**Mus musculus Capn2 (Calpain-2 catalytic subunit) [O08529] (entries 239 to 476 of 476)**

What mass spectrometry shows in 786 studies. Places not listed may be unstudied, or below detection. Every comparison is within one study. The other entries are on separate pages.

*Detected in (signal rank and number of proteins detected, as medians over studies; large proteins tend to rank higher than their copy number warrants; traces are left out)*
• lymph node T cells; #1800 of 7000 (1 study)
• BMA3.1A7 cells; #1600 of 5500 (1 study)
• Paneth cells (Mus musculus with Salmonella enterica); #1400 of 4600 (1 study)
• immortalized macrophages; #1200 of 3400 (2 studies, 340 to 2100)
• spinal cord stem cell cultures; #1500 of 4900 (1 study)
• hippocampal neurons; #1800 of 7300 (2 studies, 970 to 2700)
• embryonic cerebral cortex; #1700 of 6200 (2 studies)
• nucleus accumbens; #890 of 1700 (4 studies, 820 to 1000)
• activated T cells; #1000 of 2300 (1 study)
• dorsal root ganglion macrophages; #930 of 1900 (1 study)
• bone marrow; #1700 of 6200 (3 studies, 1500 to 1900)
• cortex; #1300 of 3400 (4 studies, 990 to 2200)
• thymus; #2000 of 7800 (3 studies, 1000 to 2000)
• calvaria; #1500 of 4600 (1 study)
• NSC-34 cells; #1800 of 6300 (1 study)
• splenic CD4+ T cells; #930 of 1700 (1 study)
• Paneth cells; #1500 of 4600 (1 study)
• immortalized bone marrow-derived macrophages; #1500 of 4400 (5 studies, 1100 to 3400)
• intestine; #1800 of 6000 (4 studies, 1100 to 3000)
• Neuro-2a cells; #1900 of 6900 (3 studies, 1200 to 2900)
• hepatocytes; #1900 of 6600 (3 studies, 1500 to 3200)
• inhibitory forebrain neurons; #1400 of 3800 (1 study)
• frontal cortex; #1700 of 5400 (2 studies, 1500 to 1900)
• naive CD8+ T cells; #1600 of 4700 (2 studies, 1400 to 1800)
• jejunum; #1700 of 5400 (3 studies, 1100 to 2200)
• skeletal muscle fibers; #1000 of 1800 (1 study)
• kidney cortex; #1000 of 1800 (1 study)
• medial prefrontal cortex; #1200 of 2400 (1 study)
• Purkinje cells; #1200 of 2600 (1 study)
• small intestine; #1900 of 6000 (2 studies, 1200 to 2500)
• retina; #1600 of 4500 (10 studies, middle half 1100 to 1900)
• caudate putamen; #930 of 1500 (1 study)
• lineage-negative bone marrow cells; #1500 of 4000 (1 study)
• KP-1 cells; #1500 of 3600 (1 study)
• intestinal epithelial cells; #2100 of 7300 (1 study)
• head; #1900 of 5800 (1 study)
• mixed forebrain culture; #1400 of 3300 (1 study)
• marginal zone B cells; #1800 of 4900 (1 study)
• splenic marginal zone B cells; #1800 of 4900 (1 study)
• splenic red pulp macrophages; #2100 of 6400 (1 study)
• IMG microglial cells; #2300 of 7700 (2 studies, 1500 to 3000)
• monocytic MDSCs; #1100 of 1900 (1 study)
• forebrain excitatory neurons; #1800 of 4700 (1 study)
• cecal submucosal edema; #1200 of 2100 (1 study)
• MIN6 cells; #2000 of 5600 (2 studies, 930 to 3100)
• pancreatic ductal adenocarcinoma xenograft (Homo sapiens with Mus musculus); #1400 of 2800 (1 study)
• primary hepatocytes; #1900 of 4900 (2 studies, 1400 to 2400)
• prostate; #1500 of 3100 (2 studies, 1300 to 1800)
• retinal progenitor cells; #1900 of 4700 (1 study)
• intestinal organoids; #1900 of 4600 (1 study)
• neural retina; #2300 of 6200 (2 studies, 1600 to 2900)
• sperm; #1900 of 4600 (2 studies, 1800 to 2000)
• renal proximal tubule cells; #1300 of 2000 (1 study)
• spleen B cells; #2200 of 5900 (2 studies, 2000 to 2400)
• colon epithelium (Mus musculus with Citrobacter rodentium); #2300 of 6300 (1 study)
• motor cortex; #1400 of 2100 (1 study)
• Y1 cells; #1800 of 3400 (1 study)
• cerebrospinal fluid; #1400 of 2000 (2 studies, 1300 to 1500)
• forearm bone; #2500 of 6400 (1 study)
• gastruloids; #2300 of 5500 (1 study)
• B cells; #2600 of 6800 (2 studies, 2300 to 2900)
• microglia; #2400 of 5600 (10 studies, middle half 1200 to 2900)
• femur; #2500 of 6200 (1 study)
• pre-B cells; #1800 of 3000 (2 studies)
• pelvis; #2600 of 6100 (1 study)
• hippocampal CA pyramidal cell layer; #2000 of 3800 (1 study)
• spermatogonia; #2900 of 7300 (1 study)
• mammary xenograft tumor (Homo sapiens with Mus musculus); #3200 of 8100 (1 study)
• activated splenocytes; #2500 of 5000 (1 study)
• testis; #2900 of 6600 (6 studies, 1800 to 3600)
• Th17 cells; #2400 of 4600 (2 studies, 2000 to 2800)
• embryo; #2700 of 5700 (1 study)
• blood progenitor cells; #3400 of 8300 (1 study)
• bone marrow pro/pre-B cells; #2500 of 4200 (1 study)
• activated B cells; #3400 of 7800 (2 studies, 3200 to 3700)
• dentate gyrus granule cell layer; #2400 of 3700 (1 study)
• embryonic stem cells; #2900 of 5200 (8 studies, middle half 2400 to 3200)
• CGR8 cells; #3600 of 6000 (1 study)
• hematopoietic progenitor cells; #3900 of 6600 (1 study)
• pluripotent stem cells; #4300 of 7000 (1 study)

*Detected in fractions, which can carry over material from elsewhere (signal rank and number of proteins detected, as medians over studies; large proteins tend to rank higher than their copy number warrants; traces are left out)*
• embryonic fibroblasts, cytoplasm; #88 of 2000 (1 study)
• primary myoblasts, cytoplasm; #140 of 3800 (1 study)
• C2C12 cells, cytoplasm; #270 of 6900 (1 study)
• lung, nuclear extract; #280 of 7400 (1 study)
• gonadal white adipocytes, culture medium; #280 of 6900 (1 study)
• embryonic fibroblasts, membranes; #220 of 3700 (1 study)
• brain microvessels, microvascular fragments; #410 of 9100 (1 study)
• small intestinal epithelial cells, cytosol; #310 of 4900 (1 study)
• dermal microvascular endothelial cells, extracellular vesicles; #270 of 3300 (1 study)
• gastrocnemius muscle, soluble fraction; #310 of 4300 (1 study)
• astrocytes, culture medium; #300 of 3400 (1 study)
• hepatic stellate cells, cytosol; #310 of 3100 (1 study)
• spinal cord, insoluble fraction; #420 of 3800 (1 study)
• iKras PDAC cells, OOPS organic phase; #370 of 2600 (1 study)
• bone marrow, cytoplasm; #680 of 7300 (1 study)
• fibroblasts, culture medium; #350 of 1900 (2 studies, 320 to 380)
• lung, soluble fraction; #360 of 1900 (1 study)
• brain and spinal cord, myelin; #570 of 4400 (1 study)
• E0771 LM2 cells, plasma membrane; #530 of 3300 (1 study)
• lung, integral membranes; #430 of 2200 (1 study)
• 9091 pancreatic cancer cells, culture medium; #490 of 2700 (1 study)
• cerebral cortex, synaptoneurosomes; #910 of 8600 (1 study)
• heart left ventricle, soluble fraction; #770 of 5500 (1 study)
• tail tendon, soluble fraction; #520 of 2600 (1 study)
• liver, post-nuclear supernatant; #650 of 3800 (1 study)
• induced regulatory T cells, cell surface; #510 of 2400 (1 study)
• lung, insoluble fraction; #470 of 2000 (1 study)
• heart, mitochondria; #490 of 2000 (1 study)
• iKras PDAC cells, RNA-bound proteins (OOPS interface); #510 of 2200 (1 study)
• kidney, extracted fraction; #530 of 2300 (1 study)
• pancreatic cancer cells, culture medium; #580 of 2800 (1 study)
• skeletal muscle, soluble fraction; #640 of 3100 (1 study)
• SCLC cells, extracellular vesicles; #560 of 2300 (1 study)
• heart, membranes; #820 of 4900 (1 study)
• urinary bladder, integral membranes; #530 of 1800 (1 study)
• RAW264.7 cells, phagosomes; #660 of 2800 (1 study)
• lung, extracellular vesicles; #650 of 2600 (1 study)
• T-cell blasts, T-cell immunological synaptosomes; #730 of 3300 (1 study)
• brain, synaptoneurosomes; #870 of 4300 (1 study)
• mesothelial cells, cytosol; #910 of 4200 (1 study)
• cortical neuron neurites, neurites; #970 of 4500 (1 study)
• liver, cytoplasm; #1200 of 6600 (1 study)
• striatum, synaptosomes; #1300 of 7800 (1 study)
• hippocampus, cytosol; #1300 of 7800 (1 study)
• T-cell blasts, exosomes; #890 of 3100 (1 study)
• hippocampus, synaptosomes; #1100 of 5000 (3 studies, 1100 to 2300)
• brain endothelial cells, extracellular vesicles; #1100 of 4900 (1 study)
• cerebral cortex, cytosol; #1500 of 8200 (1 study)
• brain, membranes; #1100 of 4600 (1 study)
• cancer-associated fibroblasts, culture medium; #1000 of 3400 (1 study)
• bone marrow neutrophils, neutrophil extracellular traps (Mus musculus with SFTS virus); #1100 of 4200 (1 study)
• kidney, nuclear extract; #1500 of 7200 (1 study)
• MH-S cells, extracellular vesicles; #1200 of 4300 (1 study)
• small intestinal epithelial cells, membranes; #1600 of 6400 (1 study)
• cortical neuron soma, soma; #1600 of 5800 (1 study)
• C2C12 cells, nucleus; #1700 of 5800 (1 study)
• cerebral cortex, synaptosomes; #1800 of 6400 (2 studies, 1300 to 2300)
• bone marrow, membranes; #2200 of 8500 (1 study)

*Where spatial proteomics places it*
• cytosol; RAW264.7 cells
• endoplasmic reticulum (UniProt gives cytoplasm and cell membrane); cortical neurons, primary neurons

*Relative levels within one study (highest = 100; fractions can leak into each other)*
• brain 100, kidney 81, liver 48
• lung 100, spleen 34, thymus 10, kidney 4
• cultured microglia 100, BV-2 cells 62, microglia 23
• lung 100, subcutaneous white adipose tissue 95, gonadal adipose tissue 94, stomach 66, down to liver 12
• sciatic nerve 100, dorsal root ganglion 50, dorsal spinal cord 43, paw skin 31
• fractions of neural stem cells: cytosol 100, whole 73, nucleus 15
• fractions of 4T1 cells: large extracellular vesicles 100, 2800 g pellet 65, blebbisomes 59, small extracellular vesicles 42, down to motile vesicles 20

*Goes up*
• blastocyst vs full-grown oocyte, in blastocysts from C57BL/6J female x PWK/PhJ male mice, cultured in vitro from 8-cell embryos vs full-grown oocytes of C57BL/6J female mice: quantified only in Blastocyst (n=2)
• leukemia with heterozygous mutant IL7R vs control pro/pre-B cells, in sorted CD45-intermediate B220-intermediate IgM-negative pro- and pre-B cell precursors from bone marrow of mice: 4.4-fold (n=3)
• leukemia with homozygous mutant IL7R vs control pro/pre-B cells, in sorted CD45-intermediate B220-intermediate IgM-negative pro- and pre-B cell precursors from bone marrow of mice: 5.5-fold (n=3)
• Dot1l knockout vs wild type, in mouse CD8 T cells activated and expanded in culture for 8 days: 1.6-fold (n=4)
• C. rodentium-attached vs non-attached cells, wild-type infection at 6 dpi, in EpCAM+ colonic epithelial cells sorted from distal colon of C57BL/6 mice: 1.6-fold (n=3)
• C. rodentium-attached vs non-attached cells, CRM12 infection at 6 dpi, in EpCAM+ colonic epithelial cells sorted from distal colon of C57BL/6 mice: 1.4-fold (n=3)
• serum/LIF steady state vs 2iL ground state, in mouse E14Tg2a embryonic stem cells: quantified only in SL steady state (n=3)
• epiblast-like stem cells (72 h) vs 2iL ground state, in mouse E14Tg2a embryonic stem cells: quantified only in EpiLSC (n=3)
• 2iL to serum/LIF for 1 day vs 2iL, in mouse E14Tg2a embryonic stem cells: quantified only in SL day 1 (n=3)
• 2iL to serum/LIF for 3 days vs 2iL, in mouse E14Tg2a embryonic stem cells: quantified only in SL day 3 (n=3)
• 2iL to serum/LIF for 7 days vs 2iL, in mouse E14Tg2a embryonic stem cells: quantified only in SL day 7 (n=3)
• Elp3 knockout vs control, both DMSO, in mouse EPP2 pancreatic cancer cells with doxycycline-induced Cas9: 1.5-fold (n=5)
• Ctu1 knockout vs control, both with 50 nM rapamycin, in mouse EPP2 pancreatic cancer cells with doxycycline-induced Cas9: 1.6-fold (n=5)
• Elp3 knockout vs control, both with 50 nM rapamycin, in mouse EPP2 pancreatic cancer cells with doxycycline-induced Cas9: 1.7-fold (n=5)
• 50 nM rapamycin (40 h) vs DMSO in Ctu1 knockout cells, in mouse EPP2 pancreatic cancer cells with doxycycline-induced Cas9: 1.6-fold (n=5)
• 50 nM rapamycin (40 h) vs DMSO in Elp3 knockout cells, in mouse EPP2 pancreatic cancer cells with doxycycline-induced Cas9: 1.5-fold (n=5)
• unilateral ureteral obstruction vs sham operation, in kidney of adult mice: 3.7-fold (n=5)
• postnatal day 1 vs embryonic day 15.5, wild type, in whole lenses of postnatal day 1 C57BL/6J mice vs whole lenses of embryonic day 15.5 C57BL/6J mice: 1.3-fold (n=3)
• postnatal day 30 vs postnatal day 1, wild type, in whole lenses of postnatal day 30 C57BL/6J mice vs whole lenses of postnatal day 1 C57BL/6J mice: 1.6-fold (n=3)
• AML1-ETO-driven vs MLL-AF9-driven leukemia, in leukemia stem cell-enriched GFP+Kit+ bone marrow cells from mice transplanted with LSK cells transduced with an oncogene: 13-fold (n=4)
• CCl4 vs olive oil control, in liver of male C57BL/6 mice: 1.4-fold (n=3)
• high-fat diet vs regular chow diet, 6 months, in liver of Ldlr-deficient mice: 11-fold (n=6)
• hepatocyte-specific Atg7 knockout vs control, in cytoplasmic fraction of livers from 3-month-old C57BL/6 mice: 2.5-fold
• hepatocyte Atg7 knockout with p62 S351A vs control, in cytoplasmic fraction of livers from 3-month-old C57BL/6 mice: 2.3-fold
• 24 h 2D culture of primary hepatocytes vs whole liver, in primary hepatocytes isolated from liver of adult male C57BL/6NTac mice and 2D-cultured vs liver of adult male C57BL/6NTac mice: 1.8-fold (n=8)
• rd10 retinal degeneration vs wild type, in retinas of young adult C57BL/6J mice raised in the dark until P28 then in cyclic light: 1.6-fold (n=6)
• 4 weeks vs 1 week of age, in spleen of C57BL/6J mice: 1.6-fold (n=10)
• human aromatase overexpression (AROM+) vs wild type, in testis of 11-month-old male mice: 6.1-fold (n=3)

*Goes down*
• low-quality vs standard-quality feeder layer, medium at 6 h, in conditioned medium of lethally irradiated mouse 3T3-J2 fibroblast feeder cells: 6.7-fold (n=3)
• LPS + IL-4 stimulation vs naive, in primary B cells from mouse lymph nodes, activated in culture: 1.9-fold (n=3)
• activated vs naive, in primary B cells from mouse lymph nodes: 1.6-fold (n=3)
• anti-CD40 + IL-4 (40 h) vs naive, in B cells purified from lymph nodes of adult C57BL/6 mice: 1.6-fold (n=3)
• anti-IgM (40 h) vs naive, in B cells purified from lymph nodes of adult C57BL/6 mice: 1.6-fold (n=3)
• anti-IgM + anti-CD40 (40 h) vs naive, in B cells purified from lymph nodes of adult C57BL/6 mice: 2.5-fold (n=3)
• anti-IgM + anti-CD40 + IL-4 (40 h) vs naive, in B cells purified from lymph nodes of adult C57BL/6 mice: 1.8-fold (n=3)
• anti-IgM + IL-4 (40 h) vs naive, in B cells purified from lymph nodes of adult C57BL/6 mice: 1.7-fold (n=3)
• CD3/CD28 activation for 24 h vs non-stimulated, empty vector, in primary CD4+ T cells from mice transduced with an empty vector: 1.5-fold (n=4)
• CD3/CD28 stimulation for 48 h vs not stimulated, Foxk1 knockout, in CD8+ T cells from wild-type mice: 2.7-fold (n=4)
• wild-type C. rodentium-attached cells (6 dpi) vs uninfected, in EpCAM+ colonic epithelial cells sorted from distal colon of C57BL/6 mice: 1.8-fold (n=3)
• CRM12 C. rodentium-attached cells (6 dpi) vs uninfected, in EpCAM+ colonic epithelial cells sorted from distal colon of C57BL/6 mice: 1.8-fold (n=3)
• ZNG1 mutant vs wild type, both with Beng50, in cultured mouse cells with mutant ZNG1 vs cultured mouse cells with wild-type ZNG1: 1.6-fold (n=4)
• CYLD-deficient vs wild-type, day 4 of reprogramming, in mouse embryonic fibroblasts and early iPSC colonies during reprogramming with Yamanaka factors: 2.1-fold (n=3)
• day 3 vs day 0 of reprogramming, wild-type, in mouse embryonic fibroblasts and early iPSC colonies during reprogramming with Yamanaka factors: 1.8-fold (n=3)
• Dmxl1 and Dmxl2 double knockout vs control sgRNA, in conditioned Opti-MEM medium (secretome) of doxycycline-induced Cas9 mouse embryonic fibroblasts: 1.9-fold (n=5)
• 2i + LIF medium vs serum + LIF medium, in 46C mouse embryonic stem cells: 2-fold (n=2)
• 48 h vs 0 h, in mouse embryonic stem cell-derived gastruloids: 1.6-fold (n=3)
• Kdm5b knockout pool vs wild type, in immortalized adult-derived mouse microglial (IMG) cells: 1.8-fold (n=3)
• LPS (24 h) vs untreated, in wild type cells, in immortalized adult-derived mouse microglial (IMG) cells: 1.5-fold (n=3)
• LPS (24 h) vs untreated, in Kdm5b knockout cells, in immortalized adult-derived mouse microglial (IMG) cells: 1.7-fold (n=3)
• Kdm5b knockout pool vs wild type, both untreated, in immortalized adult-derived mouse microglial (IMG) cells: 2.3-fold (n=3); this study has 3 more such comparisons
• LPS (6 h) vs untreated, in immortalized mouse macrophages (wild type): 1.9-fold (n=3)
• LPS (24 h) vs untreated, in immortalized mouse macrophages (wild type): 2.3-fold (n=3)
• LPS (6 h) vs untreated, in MARCKS knockout cells, in immortalized mouse macrophages with CRISPR MARCKS knockout: 1.9-fold (n=3)
• LPS (24 h) vs untreated, in MARCKS knockout cells, in immortalized mouse macrophages with CRISPR MARCKS knockout: 2.8-fold (n=3)
• wild-type Citrobacter rodentium infection vs uninfected, in intestinal epithelial cells isolated from the colon of mice: 1.9-fold (n=2)
• 4 weeks vs 1 week of age, in liver of C57BL/6J mice: 1.7-fold (n=10)
• p62 T352A knock-in vs p62 wild type, both with hepatocyte Atg7 knockout, in cytoplasmic fraction of livers from 3-month-old C57BL/6 mice: 2.2-fold
• IL-4 vs untreated, in cultured primary mouse mast cells: 1.7-fold (n=4)
• IgE and IL-4 vs untreated, in cultured primary mouse mast cells: 1.7-fold (n=4)
• osmotic stress (sucrose 450 mosm/L, 24 h) vs control medium, both mock transfected, in mouse embryonic fibroblast (MEF) cells: 1.7-fold (n=5)
• 24 h activation with anti-CD3/CD28 vs resting, young mice, in naive CD4+ T cells purified from spleens of mice: 2-fold (n=3)
• corneal abrasion (18 h) vs basal, in Pax6+/+ mice, in tears of adult female mice: 1.6-fold (n=5)

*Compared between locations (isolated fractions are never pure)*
• MoVes vs small EVs, in extracellular vesicles from mouse 4T1 breast cancer cells: 1.8-fold lower (n=3)
• MoVes vs large EVs, in extracellular vesicles from mouse 4T1 breast cancer cells: 5.7-fold lower (n=3)
• CD11b-high vs CD11b-low precursors, both from control mice, in Mus musculus bone marrow monocytes: 1.7-fold higher (n=4)
• brain capillary fraction vs whole brain lysate, in Mus musculus: 1.5-fold lower (n=4)
• isolated brain endothelial cells vs full brain tissue, in Mus musculus: 2.6-fold higher (n=4)
• cerebellum vs hippocampus, males, in Mus musculus synaptic membranes: 4.7-fold higher (n=4)
• cerebellum vs frontal cortex, in Mus musculus: 1.6-fold higher (n=8)
• GFP-positive interneurons vs GFP-negative cells, both from sham mice, in Mus musculus: 1.7-fold lower (n=6)
• GFP-positive interneurons vs GFP-negative cells, both sham, in Mus musculus: 1.7-fold lower (n=6)
• distal vs proximal colon epithelium, in Mus musculus: 1.8-fold higher (n=4)
• BFP-positive vs reporter-negative cells, in FACS-sorted cells from mouse embryonic stem cell-derived gastruloids: quantified only in Rest (n=3)
• RFP-positive vs reporter-negative cells, in FACS-sorted cells from mouse embryonic stem cell-derived gastruloids: 1.5-fold higher (n=3)
• kidney vs liver, ZT4, in Mus musculus nuclear extract: 2-fold higher (n=3)
• kidney vs liver, ZT7, in Mus musculus nuclear extract: 2.4-fold higher (n=3)
• kidney vs liver, ZT10, in Mus musculus nuclear extract: 2.1-fold higher (n=3)
• left atrium vs left ventricle, in heart tissue of mice: 1.5-fold higher (n=3)
• liver vs brain, in Mus musculus: 2.1-fold lower (n=2)
• liver vs brain, in Mus musculus: 1.6-fold lower (n=2)
• lung vs kidney, in Mus musculus: 21-fold higher (n=3)
• lung vs liver, ZT7, in Mus musculus nuclear extract: 12-fold higher (n=3)
• lung vs liver, ZT10, in Mus musculus nuclear extract: 5.8-fold higher (n=3)
• nucleus vs whole cell input, in mouse neural stem cells: 4.7-fold lower (n=4)
• nucleus vs cytosol, in mouse neural stem cells: 6.6-fold lower (n=4)
• epithelial cell-enriched fraction vs whole jejunum tissue, in Mus musculus: 3.7-fold lower (n=9)
• TIS vs parental cell lysate, in Mus musculus T-cell blasts: 1.5-fold higher (n=3)
• exosomes vs parental cell lysate, in Mus musculus T-cell blasts: 1.6-fold higher (n=3)
• tendon vs central muscle, in soleus muscle of mice, dissected into parts: 2.9-fold higher (n=4)
• thymus vs spleen, in Mus musculus: 3.8-fold lower (n=3)

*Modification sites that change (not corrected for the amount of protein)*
• Y377 phosphotyrosine (O08529): Fgfr2 lacking exon 18 vs full-length Fgfr2, in mouse NMuMG mammary epithelial cells stably expressing the indicated construct: 4.2-fold higher (n=3)